LOC100813963 – V-type proton ATPase subunit C, Glycine max

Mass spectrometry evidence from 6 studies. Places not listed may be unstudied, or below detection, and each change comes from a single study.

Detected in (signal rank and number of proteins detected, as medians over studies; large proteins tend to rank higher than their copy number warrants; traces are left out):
- root  #1100 of 5500 (1 study)
- radicle  #860 of 3100 (1 study)
- alternative protein food  #1500 of 4300 (1 study)
- leaf  #1000 of 1900 (3 studies, 460 to 1800)

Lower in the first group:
- 50 mM CaCl2 vs water [radicles of germinating soybean seeds]: 1.7x (n=3)